TG 18:2_26:0

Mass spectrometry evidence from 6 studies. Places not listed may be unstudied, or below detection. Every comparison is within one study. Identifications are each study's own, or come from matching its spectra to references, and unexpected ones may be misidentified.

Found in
- blood plasma (Homo sapiens): 3 studies
- blood serum (Homo sapiens): 1 study
- liver (Mus musculus): 1 study

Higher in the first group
- TLR4 ligand (48 h) vs no ligand, both preloaded with acetylated LDL [bone marrow-derived macrophages from male C57BL/6J mice]: quantified only in TLR4 + AcLDL (n=4)
- TLR7 ligand (48 h) vs no ligand, both preloaded with acetylated LDL [bone marrow-derived macrophages from male C57BL/6J mice]: quantified only in TLR7 + AcLDL (n=4)

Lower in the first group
- chronic 10% CCl4 vs olive oil control [liver of adult male mice]: 4.5-fold (n=6)